# VIT_05s0124g00020, Isocitrate lyase in Vitis vinifera [F6I3Q7]

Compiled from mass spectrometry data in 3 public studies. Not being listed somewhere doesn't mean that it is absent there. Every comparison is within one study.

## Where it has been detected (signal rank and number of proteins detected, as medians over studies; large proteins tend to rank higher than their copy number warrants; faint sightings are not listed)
leaf [rank 530 of 2900 (1 study)]
leaf (Vitis vinifera with Grapevine red blotch virus) [rank 550 of 3000 (1 study)]
young leaf (Vitis vinifera with Grapevine red blotch virus) [rank 590 of 2400 (1 study)]
young leaf [rank 600 of 2400 (1 study)]
berry skin (Vitis vinifera with Vitis berlandieri with Vitis riparia) [rank 490 of 1000 (1 study)]
berry mesocarp [rank 630 of 1400 (1 study)]
berry skin [rank 640 of 940 (1 study)]
leaf petiole (Vitis vinifera with Grapevine red blotch virus) [rank 2300 of 4000 (1 study)]
leaf petiole [rank 2700 of 3900 (1 study)]